Pseudomonas putida JAG1 proteome on acetate versus glucose as sole carbon source (1 to 171 of 343)

The rhamnolipid-producing strain P. putida JAG1, a KT2440 derivative carrying the P. aeruginosa rhlABC genes, was grown in M9 mineral medium with either sodium acetate or glucose as the only carbon source and sampled during exponential growth. Glucose is either phosphorylated to glucose-6-phosphate or first oxidized to gluconate in the periplasm, and is degraded mainly through the Entner-Doudoroff pathway. Acetate enters as acetyl-CoA, so on acetate the cell must use the glyoxylate shunt and gluconeogenesis to make sugars, including the rhamnose needed for rhamnolipids.

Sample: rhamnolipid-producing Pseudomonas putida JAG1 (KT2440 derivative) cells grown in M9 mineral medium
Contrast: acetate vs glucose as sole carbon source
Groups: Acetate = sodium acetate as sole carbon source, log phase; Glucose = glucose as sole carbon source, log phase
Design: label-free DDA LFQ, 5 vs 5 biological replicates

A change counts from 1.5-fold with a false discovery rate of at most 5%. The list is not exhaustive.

Of 2589 proteins tested, 211 were higher and 132 lower in “Acetate” than in “Glucose”.

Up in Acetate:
scpC (Propionyl-CoA:succinate CoA transferase) [Q88RH5]: 730x, 5/5 agree; PP_1266 (Fusaric acid resistance protein) [Q88NE6]: 250x, 5/5 agree; PP_0354 (CBS domain protein) [Q88QY0]: 140x, 5/5 agree; aruC (Acetylornithine aminotransferase 2) [Q88QW2]: 82x, 5/5 agree; PP_1263 (Fusaric acid resistance protein) [Q88NE9]: 67x, 5/5 agree; PP_0269 (Glutamate synthase, large subunit) [Q88R65]: 37x, 5/5 agree; aceA (Isocitrate lyase) [Q88FI0]: 33x, 5/5 agree; PP_1587 (NhaP-type Na+/H+ and K+/H+ antiporters) [Q88MI4]: 28x, 5/5 agree; ribB (3,4-dihydroxy-2-butanone 4-phosphate synthase) [Q88QG4]: 24x, 5/5 agree; opdH (Tricarboxylate-specific outer membrane porin) [Q88MZ9]: 16x, 5/5 agree; cfa (Cyclopropane-fatty-acyl-phospholipid synthase) [Q88JB5]: 14x, 5/5 agree; opdN (Outer-membrane porin D) [Q88GG0]: 10x, 5/5 agree; potF-IV (Putrescine-binding periplasmic protein) [Q88C42]: 9.3x, 5/5 agree; opdC (Histidine-specific outer membrane porin D) [Q88PP9]: 7.2x, 5/5 agree; yheT (Hydrolase) [Q88CR3]: 6.9x, 5/5 agree; pcaT (Alpha-ketoglutarate permease) [Q88N38]: 6.7x, 5/5 agree; ytnA (Uncharacterized amino acid permease YtnA) [Q88NZ4]: 6.1x, 5/5 agree; acsA1 (Acetyl-coenzyme A synthetase 1) [Q88EH6]: 5.7x, 5/5 agree; cti (Esterified fatty acid cis/trans isomerase) [Q88KB4]: 5.6x, 5/5 agree; glcB (Malate synthase G) [Q88QX8]: 5.3x, 5/5 agree.
acnB (Aconitate hydratase B) [Q88KF1]: 5x, 5/5 agree; pvdH (Diaminobutyrate-2-oxoglutarate transaminase) [Q88F75]: 4.9x, 5/5 agree; PP_1635 (DNA-binding response regulator) [Q88MD8]: 4.9x, 5/5 agree; PP_1712 (Uncharacterized protein) [Q88M62]: 4.9x, 5/5 agree; PP_2732 (Cryptochrome/photolyase family protein) [Q88JB7]: 4.7x, 5/5 agree; PP_4222 (SyrP protein) [Q88F76]: 4.6x, 5/5 agree; PP_4162 (AI-2E family transporter) [Q88FD6]: 4x, 5/5 agree; gltA (Citrate synthase) [Q88FA4]: 3.8x, 5/5 agree; PP_1832 (Oxidase) [Q88LU5]: 3.8x, 5/5 agree; PP_1695 (histidine kinase) [Q88M79]: 3.5x, 5/5 agree; sthA (Soluble pyridine nucleotide transhydrogenase) [Q88KY8]: 3.5x, 5/5 agree; PP_2730 (Lipoprotein) [Q88JB9]: 3.5x, 5/5 agree; PP_4975 (Long-chain acyl-CoA thioester hydrolase family protein) [Q88D52]: 3.4x, 5/5 agree; hemB (Delta-aminolevulinic acid dehydratase) [Q88IT6]: 3.2x, 5/5 agree; PP_2736 (Amine oxidase domain-containing protein) [Q88JB3]: 3x, 5/5 agree; allE (S-ureidoglycine aminohydrolase) [Q88H35]: 2.8x, 5/5 agree; cyoB (Cytochrome bo(3) ubiquinol oxidase subunit 1) [Q88PN6]: 2.7x, 5/5 agree; pvdM (Dipeptidase) [Q88F85]: 2.7x, 5/5 agree; pvdN (cysteine desulfurase) [Q88F84]: 2.6x, 5/5 agree; PP_0333 (Putative ATP-dependent zinc protease domain-containing protein) [Q88R01]: 2.6x, 5/5 agree.
PP_3802 (Cation ABC transporter, ATP-binding protein) [Q88GC2]: 2.6x, 5/5 agree; mqo1 (Probable malate:quinone oxidoreductase 1) [Q88PU7]: 2.6x, 5/5 agree; exbB (Biopolymer transport protein ExbB) [Q88C77]: 2.4x, 5/5 agree; hemO (Heme oxygenase) [Q88P48]: 2.4x, 5/5 agree; PP_4554 (Activator of Hsp90 ATPase homologue 1-like C-terminal domain-containing protein) [Q88EB2]: 2.4x, 5/5 agree; sdhA (Succinate dehydrogenase flavoprotein subunit) [Q88FA7]: 2.4x, 5/5 agree; PP_2735 (DUF1365 domain-containing protein) [Q88JB4]: 2.4x, 5/5 agree; fpvA (Outer membrane ferripyoverdine receptor FpvA, TonB-dependent) [Q88F81]: 2.4x, 5/5 agree; PP_4218 (Lipase/esterase family protein) [Q88F80]: 2.4x, 5/5 agree; PP_5365 (Fatty acid methyltransferase) [Q88C18]: 2.4x, 5/5 agree; PP_3800 (Periplasmic protein) [Q88GC4]: 2.3x, 5/5 agree; PP_4555 (YCII-related domain-containing protein) [Q88EB1]: 2.3x, 5/5 agree; exbD (Biopolymer transport protein ExbD) [Q88C76]: 2.3x, 5/5 agree; cra (Catabolite repressor-activator, DNA-binding transcriptional dual regulator) [Q88PQ6]: 2.3x, 5/5 agree; PP_5620 (MAE-28990/MAE-18760-like HEPN domain-containing protein) [A0A140FWH2]: 2.3x, 5/5 agree; PP_1262 (LysR family transcriptional regulator) [Q88NF0]: 2.3x, 5/5 agree; cyoA (Ubiquinol oxidase subunit 2) [Q88PN7]: 2.2x, 5/5 agree; PP_3504 (DUF1652 domain-containing protein) [Q88H61]: 2.2x, 5/5 agree; PP_4421 (Aminotransferase) [Q88EN3]: 2.2x, 5/5 agree; nuoC (NADH-quinone oxidoreductase subunit C/D) [Q88FH5]: 2.2x, 5/5 agree.
PP_3553 (AMP-binding domain protein) [Q88H12]: 2.2x, 4/4 agree; nuoG (NADH-quinone oxidoreductase subunit G) [Q88FH2]: 2.2x, 5/5 agree; mcpP (Methyl-accepting chemotaxis protein McpP) [Q88IY8]: 2.2x, 5/5 agree; sdhB (Succinate dehydrogenase iron-sulfur subunit) [Q88FA8]: 2.1x, 5/5 agree; pvdY (Hydroxyproline acetylase) [Q88F54]: 2.1x, 5/5 agree; PP_3545 (histidine kinase) [Q88H20]: 2.1x, 5/5 agree; betI (HTH-type transcriptional regulator BetI) [A0A140FWS5]: 2.1x, 5/5 agree; nuoI (NADH-quinone oxidoreductase subunit I) [Q88FH0]: 2.1x, 5/5 agree; PP_3690 (ApeA N-terminal domain-containing protein) [Q88GN1]: 2x, 5/5 agree; nuoF (NADH-quinone oxidoreductase subunit F) [Q88FH3]: 2x, 5/5 agree; folE2 (GTP cyclohydrolase 1 2) [Q88JY1]: 2x, 5/5 agree; pcaD (3-oxoadipate enol-lactonase 2) [Q88N36]: 2x, 5/5 agree; nuoH (NADH-quinone oxidoreductase subunit H) [Q88FH1]: 2x, 5/5 agree; PP_3982 (AAA+ ATPase domain-containing protein) [Q88FU9]: 2x, 5/5 agree; hmgA (Homogentisate 1,2-dioxygenase) [Q88E47]: 2x, 5/5 agree; pstC (Phosphate transport system permease protein) [Q88JJ2]: 2x, 5/5 agree.

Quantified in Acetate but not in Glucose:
PP_0353 (Exonuclease) [Q88QY1]: 5/5 replicates; PP_1264 (Fusaric acid resistance protein) [Q88NE8]: 5/5 replicates; pvdE (Pyoverdine ABC export system, fused ATPase and permease components) [Q88F82]: 5/5 replicates; PP_4886 (Hcp1 family type VI secretion system effector) [Q88DE1]: 4/5 replicates; PP_1416 (Tricarboxylate transport protein TctA) [Q88N02]: 5/5 replicates; PP_2738 (Transcriptional regulator) [Q88JB1]: 4/5 replicates; PP_1269 (Universal stress protein family) [Q88NE3]: 5/5 replicates; PP_2729 (Chalcone isomerase domain-containing protein) [Q88JC0]: 5/5 replicates; lspA (Lipoprotein signal peptidase) [Q88Q91]: 4/5 replicates.
cyoC (Cytochrome bo(3) ubiquinol oxidase subunit 3) [Q88PN5]: 5/5 replicates; aqpZ (Aquaporin Z) [Q88F17]: 4/5 replicates; cioB (Ubiquinol oxidase subunit II, cyanide insensitive) [Q88E18]: 4/5 replicates.

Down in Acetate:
aspC (Aminotransferase) [Q88GD8]: 2800x, 5/5 agree; PP_3781 (Oxygen-independent Coproporphyrinogen III oxidase family protein) [Q88GE3]: 420x, 4/4 agree; PP_3785 (Uncharacterized protein) [Q88GD9]: 290x, 2/2 agree; gtsB (Mannose/glucose ABC transporter, permease protein) [Q88P37]: 280x, 3/3 agree; gntT (D-gluconate transporter) [Q88HE3]: 230x, 5/5 agree; gltR-II (DNA-binding response regulator) [Q88P41]: 97x, 5/5 agree; PP_2662 (Porin domain-containing protein) [Q88JI7]: 84x, 3/3 agree; ptxD (Phosphonate dehydrogenase) [Q88HI1]: 80x, 5/5 agree.
gnuK (Gluconokinase) [Q88HE4]: 72x, 2/2 agree; syrB (Syringomycin biosynthesis enzyme 2) [Q88GE1]: 64x, 5/5 agree; kguE (Epimerase) [Q88HH8]: 41x, 2/2 agree; PP_3784 (Chorismatase FkbO/Hyg5-like N-terminal domain-containing protein) [Q88GE0]: 39x, 5/5 agree; PP_3787 (Beta-ketoacyl-[acyl-carrier-protein] synthase III N-terminal domain-containing protein) [Q88GD7]: 39x, 4/4 agree; pedH (Quinoprotein alcohol dehydrogenase PedH) [Q88JH0]: 24x, 5/5 agree; PP_3788 (Non-ribosomal peptide synthetase) [Q88GD6]: 24x, 4/4 agree; gtsD (Mannose/glucose ABC transporter-ATP binding subunit) [Q88P35]: 23x, 5/5 agree.
oprB-I (Carbohydrate-selective porin) [Q88P34]: 18x, 5/5 agree; yihS (Aldose-ketose isomerase) [Q88P39]: 16x, 5/5 agree; gtsA (Mannose/glucose ABC transporter, glucose-binding periplasmic protein) [Q88P38]: 15x, 5/5 agree; eda (2-dehydro-3-deoxy-phosphogluconate aldolase) [Q88P29]: 15x, 5/5 agree; pgl (6-phosphogluconolactonase) [Q88P30]: 14x, 5/5 agree; zwfA (Glucose-6-phosphate 1-dehydrogenase) [Q88P31]: 13x, 5/5 agree; dapF (Diaminopimelate epimerase) [Q88GD4]: 10x, 5/5 agree; PP_3777 (Methyltransferase domain-containing protein) [Q88GE7]: 9.9x, 5/5 agree.
edd (Phosphogluconate dehydratase) [Q88P43]: 7.9x, 5/5 agree; gapA (Glyceraldehyde-3-phosphate dehydrogenase) [Q88P44]: 6.9x, 5/5 agree; glk (Glucokinase) [Q88P42]: 6.9x, 5/5 agree; ptxS (HTH-type transcriptional regulator PtxS) [Q88HH7]: 6.8x, 5/5 agree; proC (Pyrroline-5-carboxylate reductase) [Q88GE6]: 5.7x, 5/5 agree; PP_3779 (Transcriptional regulator, LysR family) [Q88GE5]: 4.8x, 5/5 agree; pycB (Pyruvate carboxylase subunit B) [Q88C37]: 4.8x, 5/5 agree; pycA (Pyruvate carboxylase subunit A) [Q88C36]: 4.6x, 5/5 agree.
PP_2264 (Sugar ABC transporter, periplasmic sugar-binding protein) [Q88KM6]: 4.3x, 5/5 agree; PP_3775 (Sarcosine oxidase) [Q88GE9]: 4.3x, 5/5 agree; PP_5378 (Metal-binding protein) [Q88C05]: 3.9x, 5/5 agree; PP_3415 (Transcriptional regulator, LacI family) [Q88HE5]: 3.6x, 5/5 agree; PP_5377 (Metal-binding protein) [Q88C06]: 3.5x, 5/5 agree; czcB-I (Cobalt-zinc-cadmium resistance protein) [Q88RT5]: 3.4x, 5/5 agree; mqo2 (Probable malate:quinone oxidoreductase 2) [Q88NF9]: 3.1x, 5/5 agree; copA-II (Copper resistance protein A) [Q88C03]: 3.1x, 5/5 agree.
PP_2675 (Cytochrome c-type protein) [Q88JH4]: 3.1x, 5/5 agree; lysA-I (Diaminopimelate decarboxylase) [Q88L58]: 3x, 5/5 agree; aceF (Acetyltransferase component of pyruvate dehydrogenase complex) [Q88QZ6]: 2.9x, 5/5 agree; sahR (Transcriptional regulator of methionine metabolism) [Q88D61]: 2.9x, 5/5 agree; PP_3768 (Shikimate 5-dehydrogenase) [Q88GF6]: 2.8x, 4/4 agree; aceE (Pyruvate dehydrogenase E1 component) [Q88QZ5]: 2.8x, 5/5 agree; PP_3382 (Gluconate 2-dehydrogenase cytochrome c subunit) [Q88HH6]: 2.7x, 4/4 agree; PP_4377 (Flagellin FlaG) [Q88ES6]: 2.6x, 4/4 agree.
PP_3557 (Methyl-accepting chemotaxis transducer) [Q88H08]: 2.5x, 5/5 agree; PP_4954 (Uncharacterized protein) [Q88D73]: 2.5x, 4/4 agree; trpA (Tryptophan synthase alpha chain) [Q88RP7]: 2.3x, 5/5 agree; emrA (Multidrug efflux transport system-membrane fusion protein) [Q88H16]: 2.3x, 5/5 agree; PP_2652 (Hydratase/decarboxylase) [Q88JJ7]: 2.3x, 5/5 agree; copB-II (Copper resistance protein B) [Q88C04]: 2.3x, 5/5 agree; PP_0134 (BON domain-containing protein) [Q88RJ5]: 2.2x, 5/5 agree; dctA (C4-dicarboxylate transport protein) [Q88NL9]: 2.2x, 5/5 agree.
glpD (Glycerol-3-phosphate dehydrogenase) [Q88NY0]: 2.2x, 5/5 agree; PP_1395 (Transcriptional regulator, AraC family) [Q88N21]: 2.2x, 4/4 agree; pedE (Quinoprotein alcohol dehydrogenase PedE) [Q88JH5]: 2.2x, 5/5 agree; maeB (Malic enzyme B) [Q88CU5]: 2.2x, 5/5 agree; trpB (Tryptophan synthase beta chain) [Q88RP6]: 2.1x, 5/5 agree; PP_5488 (Uncharacterized protein) [A0A140FW42]: 2.1x, 5/5 agree; PP_5382 (Exported protein) [Q88C01]: 2x, 5/5 agree; mcpS (Methyl-accepting chemotaxis protein McpS) [Q88E10]: 2x, 5/5 agree.
PP_2422 (Carboxymuconolactone decarboxylase-like domain-containing protein) [Q88K69]: 1.9x, 5/5 agree; PP_5482 (Uncharacterized protein) [A0A140FW36]: 1.9x, 5/5 agree; aldB-II (Aldehyde dehydrogenase) [Q88JG9]: 1.9x, 5/5 agree; PP_5426 (Uncharacterized protein) [A0A140FVX0]: 1.9x, 5/5 agree; pbpG (Periplasmic murein D-alanyl-D-alanine endopeptidase) [Q88GD0]: 1.8x, 5/5 agree; PP_3550 (Transcriptional regulator EmrR) [Q88H15]: 1.8x, 5/5 agree; phaG ((R)-3-hydroxydecanoyl-ACP:CoA transacylase) [O85207]: 1.8x, 3/3 agree; rfbC (dTDP-4-dehydrorhamnose 3,5-epimerase) [Q88LZ4]: 1.8x, 5/5 agree.
copB-I (Copper resistance protein B) [Q88KT5]: 1.8x, 3/3 agree; kgtP (Alpha-ketoglutarate permease) [Q88N16]: 1.8x, 5/5 agree; fliC (Flagellin) [Q88ES5]: 1.8x, 5/5 agree.

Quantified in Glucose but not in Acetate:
gtsC (Mannose/glucose ABC transporter, permease protein) [Q88P36]: 5/5 replicates; PP_3384 (Gluconate 2-dehydrogenase gamma subunit) [Q88HH4]: 5/5 replicates; pvdD (Non-ribosomal peptide synthetase) [Q88F79]: 5/5 replicates; PP_1013 (histidine kinase) [Q88P40]: 5/5 replicates; maf-1 (dTTP/UTP pyrophosphatase) [Q88PB4]: 5/5 replicates; PP_3555 (Transmembrane sensor) [Q88H10]: 5/5 replicates; PP_4432 (Xaa-Pro aminopeptidase) [Q88EM2]: 4/5 replicates; PP_3789 (Efflux transporter) [Q88GD5]: 5/5 replicates.

On acetate, the glyoxylate shunt enzymes isocitrate lyase (AceA) and malate synthase G (GlcB) rise, together with acetyl-CoA synthetase, citrate synthase and the CoA-transferase ScpC. Glucose uptake and catabolism fall sharply: the Gts ABC transporter, the OprB porin, glucokinase, gluconate transport and gluconokinase, and the Entner-Doudoroff enzymes Zwf, Pgl, Edd and Eda. Some of the very large fold changes come from proteins that are barely detected in one condition.